# Protein content of human HEK293T cells given empty vector and non-targeting siRNA [1-328 of 2297]

Human HEK293T cells were transfected with an empty pcDNA3.1+ plasmid, split the next day, and reverse-transfected with a negative-control siRNA, then harvested 72 hours later. Proteins in the RIPA-soluble fraction were separated by SDS-PAGE, digested in gel, and quantified label-free from precursor ion areas. These cells are the baseline for a study of DDX21, a nucleolar DEAD-box RNA helicase that can bind and unwind RNA guanine-quadruplexes and influence translation.

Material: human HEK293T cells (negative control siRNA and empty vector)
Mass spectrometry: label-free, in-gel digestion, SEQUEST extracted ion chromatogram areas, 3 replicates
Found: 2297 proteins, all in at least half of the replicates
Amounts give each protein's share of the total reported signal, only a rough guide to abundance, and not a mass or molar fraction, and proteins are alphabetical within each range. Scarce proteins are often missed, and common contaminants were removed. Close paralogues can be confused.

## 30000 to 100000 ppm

| symbol | accession | protein |
| --- | --- | --- |
| ACTB | P60709 | Actin, cytoplasmic 1 |

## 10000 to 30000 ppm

| gene name | accession | description |
| --- | --- | --- |
| EEF1A1 | P68104 | Elongation factor 1-alpha 1 |
| GAPDH | P04406 | Glyceraldehyde-3-phosphate dehydrogenase |
| H1-3 | P16402 | Histone H1.3 |
| HSP90AA1 | P07900 | Heat shock protein HSP 90-alpha |
| HSP90AB1 | P08238 | Heat shock protein HSP 90-beta |
| HSPA1A | P0DMV8 | Heat shock 70 kDa protein 1A |
| HSPA1L | P34931 | Heat shock 70 kDa protein 1-like |
| HSPA8 | P11142 | Heat shock cognate 71 kDa protein |
| HSPD1 | P10809 | 60 kDa heat shock protein, mitochondrial |
| TUBA1B | P68363 | Tubulin alpha-1B chain |
| TUBB | P07437 | Tubulin beta chain |
| TUBB4B | P68371 | Tubulin beta-4B chain |

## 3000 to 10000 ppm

| symbol | protein id | description |
| --- | --- | --- |
| ALDOA | P04075 | Fructose-bisphosphate aldolase A |
| ATP5F1A | P25705 | ATP synthase F(1) complex subunit alpha, mitochondrial |
| ATP5F1B | P06576 | ATP synthase F(1) complex subunit beta, mitochondrial |
| CCT2 | P78371 | T-complex protein 1 subunit beta |
| CCT3 | P49368 | T-complex protein 1 subunit gamma |
| CCT4 | P50991 | T-complex protein 1 subunit delta |
| CCT8 | P50990 | T-complex protein 1 subunit theta |
| CKB | P12277 | Creatine kinase B-type |
| EEF1G | P26641 | Elongation factor 1-gamma |
| EEF2 | P13639 | Elongation factor 2 |
| EIF4A1 | P60842 | Eukaryotic initiation factor 4A-I |
| EIF4A2 | Q14240 | Eukaryotic initiation factor 4A-II |
| EIF4A3 | P38919 | Eukaryotic initiation factor 4A-III |
| ENO1 | P06733 | Alpha-enolase |
| HNRNPK | P61978 | Heterogeneous nuclear ribonucleoprotein K |
| HSP90B1 | P14625 | Endoplasmin |
| HSPA5 | P11021 | Endoplasmic reticulum chaperone BiP |
| HSPA9 | P38646 | Stress-70 protein, mitochondrial |
| HSPE1 | P61604 | 10 kDa heat shock protein, mitochondrial |
| LDHA | P00338 | L-lactate dehydrogenase A chain |
| LDHB | P07195 | L-lactate dehydrogenase B chain |
| NCL | P19338 | Nucleolin |
| NME1-NME2 | Q32Q12 | Nucleoside diphosphate kinase |
| NPM1 | P06748 | Nucleophosmin |
| PFN1 | P07737 | Profilin-1 |
| PGK1 | P00558 | Phosphoglycerate kinase 1 |
| PHGDH | O43175 | D-3-phosphoglycerate dehydrogenase |
| PKM | P14618 | Pyruvate kinase PKM |
| PPIA | P62937 | Peptidyl-prolyl cis-trans isomerase A |
| PRDX1 | Q06830 | Peroxiredoxin-1 |
| PRDX2 | P32119 | Peroxiredoxin-2 |
| RAN | P62826 | GTP-binding nuclear protein Ran |
| RPSA | C9J9K3 | 40S ribosomal protein SA |
| TPI1 | P60174 | Triosephosphate isomerase |
| TRAP1 | Q12931 | Heat shock protein 75 kDa, mitochondrial |
| TUBB2B | Q9BVA1 | Tubulin beta-2B chain |
| UBA1 | P22314 | Ubiquitin-like modifier-activating enzyme 1 |
| VIM | P08670 | Vimentin |
| YWHAE | P62258 | 14-3-3 protein epsilon |

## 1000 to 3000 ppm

| symbol | protein id | protein name |
| --- | --- | --- |
| ACLY | P53396 | ATP-citrate synthase |
| AHCY | P23526 | Adenosylhomocysteinase |
| AK2 | F8W1A4 | Adenylate kinase 2, mitochondrial |
| ANXA5 | P08758 | Annexin A5 |
| ATIC | P31939 | Bifunctional purine biosynthesis protein ATIC |
| C1QBP | Q07021 | Complement component 1 Q subcomponent-binding protein, mitochondrial |
| CA2 | P00918 | Carbonic anhydrase 2 |
| CALM1 | P62158 | Calmodulin |
| CANX | P27824 | Calnexin |
| CCT5 | B7ZAR1 | T-complex protein 1 subunit epsilon |
| CCT6A | P40227 | T-complex protein 1 subunit zeta |
| CCT7 | Q99832 | T-complex protein 1 subunit eta |
| CFL1 | G3V1A4 | Cofilin 1 (Non-muscle), isoform CRA_a |
| CLTC | Q00610 | Clathrin heavy chain 1 |
| CS | B4DJV2 | Citrate synthase |
| DDX17 | Q92841 | Probable ATP-dependent RNA helicase DDX17 |
| DDX39B | Q13838 | Spliceosome RNA helicase DDX39B |
| DDX5 | J3KTA4 | Probable ATP-dependent RNA helicase DDX5 |
| DHX9 | Q08211 | ATP-dependent RNA helicase A |
| EEF1B2 | P24534 | Elongation factor 1-beta |
| EEF1D | E9PK01 | Elongation factor 1-delta |
| EFTUD2 | Q15029 | 116 kDa U5 small nuclear ribonucleoprotein component |
| EIF4H | Q15056 | Eukaryotic translation initiation factor 4H |
| EIF5A | P63241 | Eukaryotic translation initiation factor 5A-1 |
| EZR | E7EQR4 | Ezrin |
| FASN | P49327 | Fatty acid synthase |
| FKBP4 | Q02790 | Peptidyl-prolyl cis-trans isomerase FKBP4 |
| GANAB | Q14697 | Neutral alpha-glucosidase AB |
| GART | P22102 | Trifunctional purine biosynthetic protein adenosine-3 |
| GOT2 | P00505 | Aspartate aminotransferase, mitochondrial |
| GPI | P06744 | Glucose-6-phosphate isomerase |
| GSTP1 | P09211 | Glutathione S-transferase P |
| H2BC12 | O60814 | Histone H2B type 1-K |
| H4C1 | P62805 | Histone H4 |
| HNRNPA1 | P09651 | Heterogeneous nuclear ribonucleoprotein A1 |
| HNRNPA2B1 | P22626 | Heterogeneous nuclear ribonucleoproteins A2/B1 |
| HNRNPF | P52597 | Heterogeneous nuclear ribonucleoprotein F |
| HNRNPH1 | P31943 | Heterogeneous nuclear ribonucleoprotein H |
| HNRNPM | A0A087X0X3 | Heterogeneous nuclear ribonucleoprotein M |
| HSPA4 | P34932 | Heat shock 70 kDa protein 4 |
| IGF2BP1 | Q9NZI8 | Insulin-like growth factor 2 mRNA-binding protein 1 |
| IMPDH2 | P12268 | Inosine-5'-monophosphate dehydrogenase 2 |
| KHSRP | Q92945 | Far upstream element-binding protein 2 |
| KPNA2 | P52292 | Importin subunit alpha-1 |
| KPNB1 | Q14974 | Importin subunit beta-1 |
| LRRC59 | Q96AG4 | Leucine-rich repeat-containing protein 59 |
| MDH1 | P40925 | Malate dehydrogenase, cytoplasmic |
| MDH2 | P40926 | Malate dehydrogenase, mitochondrial |
| MIF | P14174 | Macrophage migration inhibitory factor |
| MTHFD1 | P11586 | C-1-tetrahydrofolate synthase, cytoplasmic |
| NACA | F8VZJ2 | Nascent polypeptide-associated complex subunit alpha |
| NONO | Q15233 | Non-POU domain-containing octamer-binding protein |
| OAT | P04181 | Ornithine aminotransferase, mitochondrial |
| P4HB | P07237 | Protein disulfide-isomerase |
| PABPC1 | P11940 | Polyadenylate-binding protein 1 |
| PAICS | P22234 | Bifunctional phosphoribosylaminoimidazole carboxylase/phosphoribosylaminoimidazole succinocarboxamide synthetase |
| PARP1 | P09874 | Poly [ADP-ribose] polymerase 1 |
| PCBP1 | Q15365 | Poly(rC)-binding protein 1 |
| PCBP2 | Q15366 | Poly(rC)-binding protein 2 |
| PDIA3 | P30101 | Protein disulfide-isomerase A3 |
| PDIA6 | Q15084 | Protein disulfide-isomerase A6 |
| PGAM1 | P18669 | Phosphoglycerate mutase 1 |
| PHB1 | P35232 | Prohibitin 1 |
| PHB2 | J3KPX7 | Prohibitin-2 |
| POLD2 | F8W8R3 | DNA polymerase delta subunit 2 |
| PPA1 | Q15181 | Inorganic pyrophosphatase |
| PPIB | P23284 | Peptidyl-prolyl cis-trans isomerase B |
| PRDX4 | Q13162 | Peroxiredoxin-4 |
| PRDX6 | P30041 | Peroxiredoxin-6 |
| PRPS1 | P60891 | Ribose-phosphate pyrophosphokinase 1 |
| PRPS2 | P11908 | Ribose-phosphate pyrophosphokinase 2 |
| PTBP1 | P26599 | Polypyrimidine tract-binding protein 1 |
| RACK1 | P63244 | Small ribosomal subunit protein RACK1 |
| RPL12 | P30050 | Large ribosomal subunit protein uL11 |
| RPL29 | P47914 | Large ribosomal subunit protein eL29 |
| RPL35 | P42766 | Large ribosomal subunit protein uL29 |
| RPL4 | P36578 | Large ribosomal subunit protein uL4 |
| RPL6 | Q02878 | Large ribosomal subunit protein eL6 |
| RPL7A | P62424 | Large ribosomal subunit protein eL8 |
| RPLP0 | P05388 | Large ribosomal subunit protein uL10 |
| RPLP2 | P05387 | Large ribosomal subunit protein P2 |
| RPN1 | P04843 | Dolichyl-diphosphooligosaccharide--protein glycosyltransferase subunit 1 |
| RPS10 | P46783 | Small ribosomal subunit protein eS10 |
| RPS13 | P62277 | Small ribosomal subunit protein uS15 |
| RPS14 | P62263 | Small ribosomal subunit protein uS11 |
| RPS17 | P08708 | Small ribosomal subunit protein eS17 |
| RPS18 | P62269 | Small ribosomal subunit protein uS13 |
| RPS25 | P62851 | Small ribosomal subunit protein eS25 |
| RPS27A | P62979 | Ubiquitin-ribosomal protein eS31 fusion protein |
| RPS3 | P23396 | Small ribosomal subunit protein uS3 |
| RPS3A | P61247 | Small ribosomal subunit protein eS1 |
| RPS4X | P62701 | Small ribosomal subunit protein eS4, X isoform |
| RUVBL2 | Q9Y230 | RuvB-like 2 |
| SFPQ | P23246 | Splicing factor, proline- and glutamine-rich |
| SFXN1 | Q9H9B4 | Sideroflexin-1 |
| SHMT2 | P34897 | Serine hydroxymethyltransferase, mitochondrial |
| STIP1 | P31948 | Stress-induced-phosphoprotein 1 |
| TAGLN2 | P37802 | Transgelin-2 |
| TCP1 | P17987 | T-complex protein 1 subunit alpha |
| TKT | P29401 | Transketolase |
| TPM3 | A0A087WWU8 | Tropomyosin alpha-3 chain |
| TPM4 | P67936 | Tropomyosin alpha-4 chain |
| TUFM | P49411 | Elongation factor Tu, mitochondrial |
| VCP | P55072 | Transitional endoplasmic reticulum ATPase |
| VDAC1 | P21796 | Non-selective voltage-gated ion channel VDAC1 |
| VDAC2 | A0A0A0MR02 | Voltage-dependent anion-selective channel protein 2 |
| VDAC3 | Q9Y277 | Non-selective voltage-gated ion channel VDAC3 |
| XRCC5 | P13010 | X-ray repair cross-complementing protein 5 |
| XRCC6 | P12956 | X-ray repair cross-complementing protein 6 |
| YARS1 | P54577 | Tyrosine--tRNA ligase, cytoplasmic |
| YWHAZ | P63104 | 14-3-3 protein zeta/delta |

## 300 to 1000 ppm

| gene | accession | description |
| --- | --- | --- |
| AARS1 | P49588 | Alanine--tRNA ligase, cytoplasmic |
| ACADM | P11310 | Medium-chain specific acyl-CoA dehydrogenase, mitochondrial |
| ACAT1 | P24752 | Acetyl-CoA acetyltransferase, mitochondrial |
| ACSL4 | O60488 | Long-chain-fatty-acid--CoA ligase 4 |
| ADSS2 | P30520 | Adenylosuccinate synthetase isozyme 2 |
| AHSA1 | O95433 | Activator of 90 kDa heat shock protein ATPase homolog 1 |
| ALDH18A1 | P54886 | Delta-1-pyrroline-5-carboxylate synthase |
| ALYREF | Q86V81 | THO complex subunit 4 |
| ANP32A | H0YN26 | Acidic leucine-rich nuclear phosphoprotein 32 family member A |
| ANP32E | Q9BTT0 | Acidic leucine-rich nuclear phosphoprotein 32 family member E |
| ANXA2 | P07355 | Annexin A2 |
| ANXA6 | P08133 | Annexin A6 |
| APRT | P07741 | Adenine phosphoribosyltransferase |
| ARF3 | P61204 | ADP-ribosylation factor 3 |
| ARHGDIA | J3KTF8 | Rho GDP-dissociation inhibitor 1 |
| ATP1A1 | P05023 | Sodium/potassium-transporting ATPase subunit alpha-1 |
| ATP5PO | P48047 | ATP synthase peripheral stalk subunit OSCP, mitochondrial |
| BCAP31 | P51572 | B-cell receptor-associated protein 31 |
| BTF3 | P20290 | Transcription factor BTF3 |
| CAD | P27708 | Multifunctional protein CAD |
| CALR | P27797 | Calreticulin |
| CAND1 | Q86VP6 | Cullin-associated NEDD8-dissociated protein 1 |
| CBR1 | P16152 | Carbonyl reductase [NADPH] 1 |
| CLIC1 | O00299 | Chloride intracellular channel protein 1 |
| CSE1L | P55060 | Exportin-2 |
| DARS1 | P14868 | Aspartate--tRNA ligase, cytoplasmic |
| DDOST | A0A0C4DGS1 | Dolichyl-diphosphooligosaccharide--protein glycosyltransferase 48 kDa subunit |
| DDX21 | Q9NR30 | Nucleolar RNA helicase 2 |
| DDX39A | O00148 | ATP-dependent RNA helicase DDX39A |
| DDX3X | A0A0D9SFB3 | ATP-dependent RNA helicase DDX3X |
| DHX15 | O43143 | ATP-dependent RNA helicase DHX15 |
| DLAT | P10515 | Dihydrolipoyllysine-residue acetyltransferase component of pyruvate dehydrogenase complex, mitochondrial |
| DLD | P09622 | Dihydrolipoyl dehydrogenase, mitochondrial |
| DYNC1H1 | Q14204 | Cytoplasmic dynein 1 heavy chain 1 |
| ECHS1 | P30084 | Enoyl-CoA hydratase, mitochondrial |
| EIF3A | Q14152 | Eukaryotic translation initiation factor 3 subunit A |
| EIF3C | Q99613 | Eukaryotic translation initiation factor 3 subunit C |
| EIF4G1 | E7EX73 | Eukaryotic translation initiation factor 4 gamma 1 |
| ELAVL1 | Q15717 | ELAV-like protein 1 |
| EPRS1 | P07814 | Bifunctional glutamate/proline--tRNA ligase |
| ETFA | P13804 | Electron transfer flavoprotein subunit alpha, mitochondrial |
| ETFB | P38117 | Electron transfer flavoprotein subunit beta |
| EWSR1 | B0QYK0 | RNA-binding protein EWS |
| FLNA | P21333 | Filamin-A |
| FUBP1 | Q96AE4 | Far upstream element-binding protein 1 |
| FUS | P35637 | RNA-binding protein FUS |
| GDI2 | P50395 | Rab GDP dissociation inhibitor beta |
| GLO1 | Q04760 | Lactoylglutathione lyase |
| GLUD1 | P00367 | Glutamate dehydrogenase 1, mitochondrial |
| GMPS | P49915 | GMP synthase [glutamine-hydrolyzing] |
| GTF2I | P78347 | General transcription factor II-I |
| H2AC12 | Q96KK5 | Histone H2A type 1-H |
| H3F3B | K7EMV3 | Histone H3 |
| HADHB | P55084 | Trifunctional enzyme subunit beta, mitochondrial |
| HMGB1 | P09429 | High mobility group protein B1 |
| HNRNPAB | D6R9P3 | Heterogeneous nuclear ribonucleoprotein A/B |
| HNRNPC | G3V576 | Heterogeneous nuclear ribonucleoproteins C1/C2 |
| HNRNPD | H0Y8G5 | Heterogeneous nuclear ribonucleoprotein D0 |
| HNRNPU | Q00839 | Heterogeneous nuclear ribonucleoprotein U |
| HSD17B10 | Q99714 | 3-hydroxyacyl-CoA dehydrogenase type-2 |
| HSPA4L | O95757 | Heat shock 70 kDa protein 4L |
| HSPH1 | Q92598 | Heat shock protein 105 kDa |
| HYOU1 | A0A087X054 | Hypoxia up-regulated protein 1 |
| IARS1 | P41252 | Isoleucine--tRNA ligase, cytoplasmic |
| ILF2 | B4DY09 | Interleukin enhancer-binding factor 2 |
| IMMT | B9A067 | MICOS complex subunit MIC60 |
| IPO5 | O00410 | Importin-5 |
| LAP3 | P28838 | Cytosol aminopeptidase |
| LMNB1 | P20700 | Lamin-B1 |
| LRPPRC | P42704 | Leucine-rich PPR motif-containing protein, mitochondrial |
| MAP4 | P27816 | Microtubule-associated protein 4 |
| MAPRE1 | Q15691 | Microtubule-associated protein RP/EB family member 1 |
| MARS1 | P56192 | Methionine--tRNA ligase, cytoplasmic |
| MAT2A | P31153 | S-adenosylmethionine synthase isoform type-2 |
| MATR3 | P43243 | Matrin-3 |
| MCM2 | P49736 | DNA replication licensing factor MCM2 |
| MCM3 | P25205 | DNA replication licensing factor MCM3 |
| MCM6 | Q14566 | DNA replication licensing factor MCM6 |
| MCM7 | P33993 | DNA replication licensing factor MCM7 |
| MSN | P26038 | Moesin |
| MT-CO2 | P00403 | Cytochrome c oxidase subunit 2 |
| MYH9 | P35579 | Myosin-9 |
| NAP1L1 | F8W020 | Nucleosome assembly protein 1-like 1 |
| NASP | P49321 | Nuclear autoantigenic sperm protein |
| NPEPPS | E9PLK3 | Puromycin-sensitive aminopeptidase |
| OLA1 | Q9NTK5 | Obg-like ATPase 1 |
| PA2G4 | Q9UQ80 | Proliferation-associated protein 2G4 |
| PABPC4 | B1ANR0 | Polyadenylate-binding protein |
| PARK7 | Q99497 | Parkinson disease protein 7 |
| PCMT1 | P22061 | Protein-L-isoaspartate(D-aspartate) O-methyltransferase |
| PCNA | P12004 | Proliferating cell nuclear antigen |
| PEBP1 | P30086 | Phosphatidylethanolamine-binding protein 1 |
| PGRMC1 | O00264 | Membrane-associated progesterone receptor component 1 |
| PLS3 | P13797 | Plastin-3 |
| PRDX3 | P30048 | Thioredoxin-dependent peroxide reductase, mitochondrial |
| PRKDC | P78527 | DNA-dependent protein kinase catalytic subunit |
| PRMT1 | E9PKG1 | Protein arginine N-methyltransferase 1 |
| PSAT1 | Q9Y617 | Phosphoserine aminotransferase |
| PSMA1 | P25786 | Proteasome subunit alpha type-1 |
| PSMA5 | P28066 | Proteasome subunit alpha type-5 |
| PSMA7 | O14818 | Proteasome subunit alpha type-7 |
| PSMC1 | P62191 | 26S proteasome regulatory subunit 4 |
| PSMC4 | P43686 | 26S proteasome regulatory subunit 6B |
| PSMC5 | P62195 | 26S proteasome regulatory subunit 8 |
| PSMD2 | Q13200 | 26S proteasome non-ATPase regulatory subunit 2 |
| PSME3 | P61289 | Proteasome activator complex subunit 3 |
| PTGES3 | Q15185 | Prostaglandin E synthase 3 |
| PUF60 | A0A0J9YYL3 | Poly(U)-binding-splicing factor PUF60 |
| PYCR2 | Q96C36 | Pyrroline-5-carboxylate reductase 2 |
| RAB11B | Q15907 | Ras-related protein Rab-11B |
| RAB1A | P62820 | Ras-related protein Rab-1A |
| RAB1B | Q9H0U4 | Ras-related protein Rab-1B |
| RARS1 | P54136 | Arginine--tRNA ligase, cytoplasmic |
| RCC1 | P18754 | Regulator of chromosome condensation |
| RDX | P35241 | Radixin |
| RPL10A | P62906 | Large ribosomal subunit protein uL1 |
| RPL13 | P26373 | Large ribosomal subunit protein eL13 |
| RPL14 | E7EPB3 | 60S ribosomal protein L14 |
| RPL19 | J3QR09 | Ribosomal protein L19 |
| RPL22 | P35268 | Large ribosomal subunit protein eL22 |
| RPL23A | K7EMA7 | 60S ribosomal protein L23a |
| RPL27 | P61353 | Large ribosomal subunit protein eL27 |
| RPL30 | E5RI99 | 60S ribosomal protein L30 |
| RPL38 | P63173 | Large ribosomal subunit protein eL38 |
| RPL7 | P18124 | Large ribosomal subunit protein uL30 |
| RPL8 | P62917 | Large ribosomal subunit protein uL2 |
| RPLP1 | P05386 | Large ribosomal subunit protein P1 |
| RPS15 | S4R456 | 40S ribosomal protein S15 |
| RPS16 | P62249 | Small ribosomal subunit protein uS9 |
| RPS19 | P39019 | Small ribosomal subunit protein eS19 |
| RPS2 | P15880 | Small ribosomal subunit protein uS5 |
| RPS26 | P62854 | Small ribosomal subunit protein eS26 |
| RPS5 | M0R0F0 | 40S ribosomal protein S5 |
| RPS7 | P62081 | Small ribosomal subunit protein eS7 |
| RPS8 | P62241 | Small ribosomal subunit protein eS8 |
| RUVBL1 | Q9Y265 | RuvB-like 1 |
| SET | Q01105 | Protein SET |
| SLC25A3 | Q00325 | Solute carrier family 25 member 3 |
| SLC25A5 | P05141 | ADP/ATP translocase 2 |
| SND1 | Q7KZF4 | Staphylococcal nuclease domain-containing protein 1 |
| SNRPD3 | P62318 | Small nuclear ribonucleoprotein Sm D3 |
| SNRPN | J3QLE5 | Small nuclear ribonucleoprotein-associated protein N |
| SOD1 | P00441 | Superoxide dismutase [Cu-Zn] |
| SRSF1 | Q07955 | Serine/arginine-rich splicing factor 1 |
| SRSF2 | J3QL05 | Serine/arginine-rich-splicing factor 2 |
| SRSF3 | P84103 | Serine/arginine-rich splicing factor 3 |
| SSB | P05455 | Lupus La protein |
| ST13 | H7C3I1 | Hsc70-interacting protein |
| STMN1 | P16949 | Stathmin |
| STOML2 | Q9UJZ1 | Stomatin-like protein 2, mitochondrial |
| SYNCRIP | O60506 | Heterogeneous nuclear ribonucleoprotein Q |
| TALDO1 | P37837 | Transaldolase |
| TARS1 | P26639 | Threonine--tRNA ligase 1, cytoplasmic |
| TBCA | E5RIW3 | Tubulin-specific chaperone A |
| TLN1 | Q9Y490 | Talin-1 |
| TMPO | P42166 | Lamina-associated polypeptide 2, isoform alpha |
| TRIM28 | Q13263 | Transcription intermediary factor 1-beta |
| UBAP2L | Q14157 | Ubiquitin-associated protein 2-like |
| UBE2N | P61088 | Ubiquitin-conjugating enzyme E2 N |
| UQCRC1 | P31930 | Cytochrome b-c1 complex subunit 1, mitochondrial |
| UQCRC2 | H3BRG4 | Cytochrome b-c1 complex subunit 2, mitochondrial |
| YBX1 | P67809 | Y-box-binding protein 1 |
| YWHAB | P31946 | 14-3-3 protein beta/alpha |
| YWHAH | Q04917 | 14-3-3 protein eta |
| YWHAQ | P27348 | 14-3-3 protein theta |

Values are each protein's share of the total measured signal, not absolute amounts. Cytoskeletal actin and tubulins, translation elongation factors, glycolytic enzymes and chaperones of the HSP70 and HSP90 families lead the list. HSPA1A and HSPA1L rank unusually high; HSPA1A is strongly stress-inducible, so transfection stress may contribute, and the close similarity of HSP70 paralogs can split or inflate their peptide-based estimates. Because insoluble debris was pelleted before analysis, chromatin-bound and insoluble proteins may be under-represented.